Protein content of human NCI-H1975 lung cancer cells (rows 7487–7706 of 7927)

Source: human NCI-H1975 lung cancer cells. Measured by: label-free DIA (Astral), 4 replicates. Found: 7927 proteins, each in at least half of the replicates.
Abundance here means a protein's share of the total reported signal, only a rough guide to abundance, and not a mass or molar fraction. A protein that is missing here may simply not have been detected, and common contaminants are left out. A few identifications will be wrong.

* Lethal(3)malignant brain tumor-like protein 3 (L3MBTL3)	0.97 ppm, detected in 3 of 4
* Bone morphogenetic protein 1 (BMP1)	0.97 ppm, detected in 3 of 4
* Terminal nucleotidyltransferase 4A (TENT4A)	0.97 ppm
* Zinc finger and BTB domain-containing protein 40 (ZBTB40)	0.96 ppm, detected in 3 of 4
* Apoptosis-resistant E3 ubiquitin protein ligase 1 (AREL1)	0.96 ppm, detected in 3 of 4
* Protein ABHD14A (ABHD14A)	0.96 ppm
* Nuclear factor 1 A-type (NFIA)	0.96 ppm, detected in 2 of 4
* Protein FAM200C (FAM200C)	0.96 ppm, detected in 2 of 4
* Zinc finger and SCAN domain-containing protein 12 (ZSCAN12)	0.96 ppm, detected in 2 of 4
* Mitogen-activated protein kinase-binding protein 1 (MAPKBP1)	0.96 ppm, detected in 3 of 4
* Tubulin polyglutamylase complex subunit 1 (TPGS1)	0.96 ppm
* Arf-GAP with SH3 domain, ANK repeat and PH domain-containing protein 3 (ASAP3)	0.95 ppm, detected in 3 of 4
* Zinc finger protein 276 (ZNF276)	0.95 ppm, detected in 3 of 4
* Zinc finger protein 8 (ZNF8)	0.95 ppm, detected in 2 of 4
* E3 ubiquitin-protein ligase RNF26 (RNF26)	0.95 ppm, detected in 3 of 4
* BLOC-3 complex member HPS1 (HPS1)	0.95 ppm, detected in 3 of 4
* Zinc finger protein 320 (ZNF320)	0.94 ppm, detected in 2 of 4
* Structure-specific endonuclease subunit MUS81 (MUS81)	0.94 ppm
* Inhibitor of growth protein 2 (ING2)	0.94 ppm
* Protein FAM171A1 (FAM171A1)	0.94 ppm, detected in 3 of 4
* Zinc finger protein 324A (ZNF324)	0.94 ppm, detected in 2 of 4
* ER degradation-enhancing alpha-mannosidase-like protein 2 (EDEM2)	0.93 ppm
* Rho guanine nucleotide exchange factor 26 (ARHGEF26)	0.93 ppm
* Tectonin beta-propeller repeat-containing protein 1 (TECPR1)	0.93 ppm, detected in 2 of 4
* Zinc finger and SCAN domain-containing protein 25 (ZSCAN25)	0.93 ppm, detected in 3 of 4
* Guanine nucleotide exchange factor for Rab-3A (RAB3IL1)	0.93 ppm, detected in 2 of 4
* Sodium- and chloride-dependent glycine transporter 1 (SLC6A9)	0.93 ppm, detected in 3 of 4
* Consortin (CNST)	0.93 ppm, detected in 2 of 4
* Dual specificity mitogen-activated protein kinase kinase 5 (MAP2K5)	0.93 ppm
* Kelch repeat and BTB domain-containing protein 6 (KBTBD6/KBTBD7)	0.93 ppm
* Intraflagellar transport protein 70B (IFT70B/IFT70A)	0.92 ppm, detected in 2 of 4
* Connector enhancer of kinase suppressor of ras 1 (CNKSR1)	0.92 ppm
* G patch domain and ankyrin repeat-containing protein 1 (GPANK1)	0.91 ppm, detected in 3 of 4
* B-cell lymphoma 3 protein (BCL3)	0.91 ppm
* Membrane protein BRI3 (BRI3)	0.91 ppm
* Zinc finger protein 195 (ZNF195)	0.91 ppm
* Coiled-coil domain-containing protein 120 (CCDC120)	0.91 ppm, detected in 3 of 4
* Transcription factor EB (TFEB)	0.9 ppm
* Sperm surface protein Sp17 (SPA17)	0.9 ppm, detected in 3 of 4
* Nucleus accumbens-associated protein 2 (NACC2)	0.9 ppm
* Mitochondrial glutamate carrier 2 (SLC25A18)	0.89 ppm
* Interleukin-6 receptor subunit beta (IL6ST)	0.89 ppm, detected in 2 of 4
* Myb/SANT-like DNA-binding domain-containing protein 4 (MSANTD4)	0.89 ppm, detected in 3 of 4
* Zinc finger protein 410 (ZNF410)	0.89 ppm, detected in 3 of 4
* SNF-related serine/threonine-protein kinase (SNRK)	0.88 ppm, detected in 3 of 4
* FGGY carbohydrate kinase domain-containing protein (FGGY)	0.88 ppm
* Protein FAM219B (FAM219B)	0.88 ppm
* Zinc finger homeobox protein 3 (ZFHX3)	0.88 ppm
* Lysophosphatidic acid receptor 2 (LPAR2)	0.88 ppm, detected in 3 of 4
* Endosomal/lysosomal proton channel TMEM175 (TMEM175)	0.88 ppm
* Zinc finger protein 414 (ZNF414)	0.87 ppm
* Transcriptional adapter 2-beta (TADA2B)	0.87 ppm
* Nucleoside diphosphate-linked moiety X motif 6 (NUDT6)	0.87 ppm
* Ras-related protein Rap-2a (RAP2A)	0.87 ppm, detected in 2 of 4
* LysM and putative peptidoglycan-binding domain-containing protein 1 (LYSMD1)	0.87 ppm, detected in 3 of 4
* Regulator of nonsense transcripts 3A (UPF3A)	0.86 ppm
* TNF receptor-associated factor 5 (TRAF5)	0.86 ppm, detected in 3 of 4
* Forkhead box protein C1 (FOXC1)	0.86 ppm
* KxDL motif-containing protein 1 (KXD1)	0.86 ppm
* Polyisoprenoid diphosphate/phosphate phosphohydrolase PLPP6 (PLPP6)	0.85 ppm, detected in 3 of 4
* Xylulose kinase (XYLB)	0.85 ppm, detected in 2 of 4
* Sterol regulatory element-binding protein 1 (SREBF1)	0.85 ppm
* Fibrosin-1-like protein (FBRSL1)	0.84 ppm
* Glycerate kinase (GLYCTK)	0.84 ppm, detected in 3 of 4
* Eukaryotic translation initiation factor 4E-binding protein 2 (EIF4EBP2)	0.83 ppm, detected in 2 of 4
* Mitochondrial adenyl nucleotide antiporter SLC25A23 (SLC25A23)	0.83 ppm, detected in 3 of 4
* Serpin B7 (SERPINB7)	0.83 ppm
* Lactadherin (MFGE8)	0.82 ppm, detected in 3 of 4
* CST complex subunit STN1 (STN1)	0.82 ppm, detected in 2 of 4
* SH3 domain-binding protein 2 (SH3BP2)	0.82 ppm
* Retinoblastoma-like protein 2 (RBL2)	0.82 ppm, detected in 3 of 4
* Zinc finger protein 292 (ZNF292)	0.82 ppm, detected in 3 of 4
* Proteinase-activated receptor 2 (F2RL1)	0.81 ppm
* Carbonic anhydrase 13 (CA13)	0.81 ppm, detected in 2 of 4
* UPF0449 protein C19orf25 (C19orf25)	0.81 ppm, detected in 2 of 4
* Chloride channel protein 2 (CLCN2)	0.81 ppm
* Coiled-coil domain-containing protein 28A (CCDC28A)	0.81 ppm
* Zinc finger protein with KRAB and SCAN domains 4 (ZKSCAN4)	0.81 ppm
* Zinc finger CCHC domain-containing protein 2 (ZCCHC2)	0.81 ppm, detected in 2 of 4
* Intraflagellar transport protein 88 homolog (IFT88)	0.8 ppm, detected in 3 of 4
* Thioredoxin domain-containing protein 16 (TXNDC16)	0.79 ppm
* Protein sprouty homolog 4 (SPRY4)	0.79 ppm, detected in 2 of 4
* Myotubularin-related protein 13 (SBF2)	0.79 ppm
* E3 ubiquitin-protein ligase MSL2 (MSL2)	0.79 ppm
* Ubiquinol-cytochrome-c reductase complex assembly factor 3 (UQCC3)	0.79 ppm, detected in 3 of 4
* Centrosomal protein of 83 kDa (CEP83)	0.78 ppm
* M-phase phosphoprotein 9 (MPHOSPH9)	0.78 ppm, detected in 3 of 4
* Mitogen-activated protein kinase kinase kinase 3 (MAP3K3)	0.78 ppm
* Dual specificity protein phosphatase 10 (DUSP10)	0.77 ppm, detected in 3 of 4
* DEP domain-containing protein 1A (DEPDC1)	0.77 ppm, detected in 2 of 4
* DnaJ homolog subfamily B member 5 (DNAJB5)	0.77 ppm, detected in 2 of 4
* Palmdelphin (PALMD)	0.77 ppm, detected in 2 of 4
* Membrane-bound transcription factor site-1 protease (MBTPS1)	0.77 ppm, detected in 2 of 4
* Serine-rich coiled-coil domain-containing protein 2 (CCSER2)	0.76 ppm
* Carboxypeptidase Q (CPQ)	0.76 ppm, detected in 2 of 4
* Chondroitin sulfate synthase 1 (CHSY1)	0.75 ppm
* Vasculin (GPBP1)	0.75 ppm
* Solute carrier family 35 member F5 (SLC35F5)	0.75 ppm, detected in 2 of 4
* Centrobin (CNTROB)	0.75 ppm
* High affinity cAMP-specific and IBMX-insensitive 3',5'-cyclic phosphodiesterase 8A (PDE8A)	0.75 ppm
* EEF1A lysine methyltransferase 1 (EEF1AKMT1)	0.75 ppm, detected in 3 of 4
* tRNA pseudouridine synthase Pus10 (PUS10)	0.75 ppm, detected in 2 of 4
* Cytoplasmic phosphatidylinositol transfer protein 1 (PITPNC1)	0.75 ppm, detected in 2 of 4
* Rho-related GTP-binding protein RhoF (RHOF)	0.75 ppm, detected in 2 of 4
* Major facilitator superfamily domain-containing protein 9 (MFSD9)	0.74 ppm, detected in 2 of 4
* Lysine-rich coiled-coil protein 1 (KRCC1)	0.74 ppm
* Mothers against decapentaplegic homolog 1 (SMAD1)	0.74 ppm
* Centromere protein P (CENPP)	0.73 ppm, detected in 2 of 4
* Transcription factor Sp6 (SP6)	0.73 ppm
* Oxysterols receptor LXR-alpha (NR1H3/NR1H2)	0.73 ppm
* ATP-dependent DNA helicase DDX11 (DDX11/DDX11L8)	0.73 ppm, detected in 2 of 4
* E3 ubiquitin-protein ligase RNF115 (RNF115)	0.72 ppm, detected in 3 of 4
* Alpha-mannosidase 2C1 (MAN2C1)	0.72 ppm, detected in 2 of 4
* Kelch-like protein 12 (KLHL12)	0.72 ppm, detected in 3 of 4
* G kinase-anchoring protein 1 (GKAP1)	0.72 ppm, detected in 2 of 4
* Small integral membrane protein 8 (SMIM8)	0.72 ppm, detected in 3 of 4
* Beclin 1-associated autophagy-related key regulator (ATG14)	0.71 ppm
* Vacuolar protein sorting-associated protein 54 (VPS54)	0.71 ppm
* GPI ethanolamine phosphate transferase 3, catalytic subunit (PIGO)	0.71 ppm, detected in 3 of 4
* TATA box-binding protein-associated factor RNA polymerase I subunit C (TAF1C)	0.71 ppm
* Tetratricopeptide repeat protein 31 (TTC31)	0.7 ppm
* Immediate early response gene 2 protein (IER2)	0.7 ppm, detected in 2 of 4
* Solute carrier family 12 member 6 (SLC12A6)	0.69 ppm, detected in 2 of 4
* Selenocysteine insertion sequence-binding protein 2 (SECISBP2)	0.69 ppm
* Vasorin (VASN)	0.69 ppm
* Cadherin-11 (CDH11)	0.69 ppm
* Protein FAM83A (FAM83A)	0.69 ppm, detected in 2 of 4
* Dystrobrevin beta (DTNB)	0.69 ppm, detected in 2 of 4
* Zinc finger protein 1 homolog (ZFP1)	0.68 ppm
* Prostate tumor-overexpressed gene 1 protein (PTOV1)	0.67 ppm, detected in 2 of 4
* Mitogen-activated protein kinase kinase kinase 1 (MAP3K1)	0.67 ppm, detected in 2 of 4
* Protein O-mannosyl-transferase TMEM260 (TMEM260)	0.66 ppm
* Taurine up-regulated 1 protein (TUG1)	0.65 ppm, detected in 3 of 4
* Granule associated Rac and RHOG effector protein 1 (GARRE1)	0.65 ppm
* Hormone-sensitive lipase (LIPE)	0.65 ppm, detected in 2 of 4
* Cysteine-rich hydrophobic domain-containing protein 2 (CHIC2)	0.65 ppm, detected in 2 of 4
* Zinc finger protein 639 (ZNF639)	0.65 ppm
* GPI alpha-1,2-mannosyltransferase 3 (PIGB)	0.65 ppm, detected in 2 of 4
* Zinc finger protein 791 (ZNF791)	0.65 ppm, detected in 3 of 4
* Interleukin-1 receptor-associated kinase-like 2 (IRAK2)	0.65 ppm
* Protein C1orf43 (C1orf43)	0.64 ppm
* Coatomer subunit zeta-2 (COPZ2)	0.64 ppm
* Endothelin-1 receptor (EDNRA)	0.64 ppm
* Protein Jade-1 (JADE1)	0.64 ppm, detected in 3 of 4
* Equilibrative nucleoside transporter 3 (SLC29A3)	0.64 ppm
* Nck-associated protein 5-like (NCKAP5L)	0.64 ppm, detected in 2 of 4
* Cytosolic arginine sensor for mTORC1 subunit 1 (CASTOR1)	0.64 ppm, detected in 2 of 4
* Pecanex-like protein 3 (PCNX3)	0.64 ppm
* Mitoguardin 2 (MIGA2)	0.63 ppm, detected in 3 of 4
* Pyridoxal kinase (PDXK)	0.63 ppm, detected in 2 of 4
* IQCJ-SCHIP1 readthrough transcript protein (IQCJ-SCHIP1/SCHIP1)	0.63 ppm, detected in 3 of 4
* YY1-associated protein 1 (YY1AP1)	0.63 ppm, detected in 2 of 4
* Calpain-15 (CAPN15)	0.63 ppm
* Solute carrier family 49 member 4 (SLC49A4)	0.62 ppm
* DNA helicase B (HELB)	0.62 ppm, detected in 2 of 4
* RING finger protein 141 (RNF141)	0.61 ppm, detected in 3 of 4
* Tubulin polyglutamylase TTLL5 (TTLL5)	0.61 ppm
* Large neutral amino acids transporter small subunit 4 (SLC43A2)	0.61 ppm, detected in 2 of 4
* E3 ubiquitin-protein ligase RNF170 (RNF170)	0.61 ppm
* Peptide chain release factor 1-like, mitochondrial (MTRF1L)	0.6 ppm, detected in 2 of 4
* Histone-lysine N-methyltransferase ASH1L (ASH1L)	0.6 ppm
* Ankyrin repeat and BTB/POZ domain-containing protein 2 (ABTB2)	0.6 ppm, detected in 3 of 4
* Protein Aster-A (GRAMD1A)	0.59 ppm
* Protein Jumonji (JARID2)	0.59 ppm
* Run domain Beclin-1-interacting and cysteine-rich domain-containing protein (RUBCN)	0.59 ppm
* DNA excision repair protein ERCC-8 (ERCC8)	0.59 ppm
* Serine/threonine-protein phosphatase 2A regulatory subunit B'' subunit beta (PPP2R3B)	0.59 ppm, detected in 3 of 4
* Jerky protein homolog-like (JRKL)	0.58 ppm, detected in 2 of 4
* E3 ubiquitin ligase TRAF3IP2 (TRAF3IP2)	0.58 ppm
* Probable E3 ubiquitin-protein ligase DTX3 (DTX3)	0.58 ppm, detected in 2 of 4
* Ankyrin repeat and SOCS box protein 15 (ASB15)	0.58 ppm, detected in 2 of 4
* Mitochondrial 10-formyltetrahydrofolate dehydrogenase (ALDH1L2)	0.57 ppm, detected in 2 of 4
* Proteasome subunit beta type-8 (PSMB8)	0.57 ppm, detected in 2 of 4
* Ral GTPase-activating protein subunit alpha-2 (RALGAPA2)	0.57 ppm, detected in 2 of 4
* Rotatin (RTTN)	0.57 ppm, detected in 2 of 4
* DmX-like protein 2 (DMXL2)	0.57 ppm
* Immediate early response 3-interacting protein 1 (IER3IP1)	0.56 ppm, detected in 2 of 4
* Pleckstrin homology domain-containing family A member 4 (PLEKHA4)	0.56 ppm, detected in 2 of 4
* E3 ubiquitin-protein ligase MIB2 (MIB2)	0.56 ppm
* UPF0547 protein C16orf87 (C16orf87)	0.56 ppm
* Transcription elongation factor A protein 2 (TCEA2)	0.55 ppm, detected in 2 of 4
* DNA damage-regulated autophagy modulator protein 2 (DRAM2)	0.55 ppm, detected in 2 of 4
* Sentrin-specific protease 5 (SENP5)	0.55 ppm, detected in 2 of 4
* Transcription factor IIIB 50 kDa subunit (BRF2)	0.55 ppm, detected in 2 of 4
* Serine/arginine-rich splicing factor 8 (SRSF8)	0.55 ppm, detected in 3 of 4
* Lipase maturation factor 1 (LMF1)	0.55 ppm
* SOSS complex subunit C (INIP)	0.55 ppm, detected in 2 of 4
* Coiled-coil domain-containing protein R3HCC1L (R3HCC1L)	0.55 ppm
* Glycerophosphodiester phosphodiesterase domain-containing protein 5 (GDPD5)	0.54 ppm, detected in 2 of 4
* Xylosyltransferase 2 (XYLT2)	0.54 ppm, detected in 2 of 4
* Suppressor of IKBKE 1 (SIKE1)	0.54 ppm, detected in 2 of 4
* BLOC-1-related complex subunit 7 (BORCS7)	0.54 ppm, detected in 2 of 4
* Bifunctional peptidase and arginyl-hydroxylase JMJD5 (KDM8)	0.53 ppm, detected in 3 of 4
* Protein FAM185A (FAM185A)	0.53 ppm
* Sortilin-related receptor (SORL1)	0.53 ppm
* Sorting nexin-25 (SNX25)	0.52 ppm, detected in 2 of 4
* Inositol 1,4,5-trisphosphate receptor-interacting protein-like 2 (ITPRIPL2)	0.52 ppm
* Forkhead box protein O3B (FOXO3B/ZNF286B)	0.52 ppm
* Lysosomal membrane ascorbate-dependent ferrireductase CYB561A3 (CYB561A3)	0.52 ppm, detected in 2 of 4
* Phenazine biosynthesis-like domain-containing protein (PBLD)	0.52 ppm
* Bcl-2-like protein 12 (BCL2L12)	0.51 ppm, detected in 3 of 4
* AMP deaminase 2 (AMPD2)	0.51 ppm, detected in 2 of 4
* CTD small phosphatase-like protein (CTDSPL)	0.51 ppm, detected in 2 of 4
* Protein PRR14L (PRR14L)	0.51 ppm
* TBC1 domain family member 12 (TBC1D12)	0.51 ppm
* Pro-interleukin-16 (IL16)	0.51 ppm, detected in 3 of 4
* Proton myo-inositol cotransporter (SLC2A13)	0.51 ppm, detected in 3 of 4
* Mitochondrial glycine transporter (SLC25A38)	0.5 ppm
* Solute carrier organic anion transporter family member 3A1 (SLCO3A1)	0.5 ppm
* Acyltransferase PGAP2 (PGAP2)	0.5 ppm, detected in 2 of 4
* Insulin-induced gene 2 protein (INSIG2)	0.5 ppm, detected in 3 of 4
* Axin-1 (AXIN1)	0.5 ppm
* Zinc finger protein 608 (ZNF608)	0.5 ppm
* PWWP domain-containing DNA repair factor 3A (PWWP3A)	0.5 ppm
* Intraflagellar transport protein 52 homolog (IFT52)	0.5 ppm, detected in 2 of 4
* E3 ubiquitin-protein ligase RNF187 (RNF187)	0.49 ppm
* E3 ubiquitin-protein ligase SIAH2 (SIAH2)	0.49 ppm, detected in 2 of 4
* Regulatory factor X-associated protein (RFXAP)	0.48 ppm, detected in 3 of 4
* Transcription factor Sp4 (SP4)	0.48 ppm, detected in 2 of 4
* Interferon-stimulated gene 20 kDa protein (ISG20)	0.48 ppm, detected in 2 of 4